Title: PSMD8 – 26S proteasome non-ATPase regulatory subunit 8 in Canis lupus

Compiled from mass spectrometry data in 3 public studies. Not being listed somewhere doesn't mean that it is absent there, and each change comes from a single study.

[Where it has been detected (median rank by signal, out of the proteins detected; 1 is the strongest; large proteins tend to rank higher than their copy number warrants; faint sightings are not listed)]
  mammary tumor: no. 680 of 2000 (1 study)
  endothelial colony-forming cells: no. 1300 of 7200 (1 study)
  SI-6 cells (Canis lupus familiaris with Influenza A virus): no. 810 of 1300 (1 study)
  MDCK cells (Canis lupus familiaris with Influenza A virus): no. 870 of 1300 (1 study)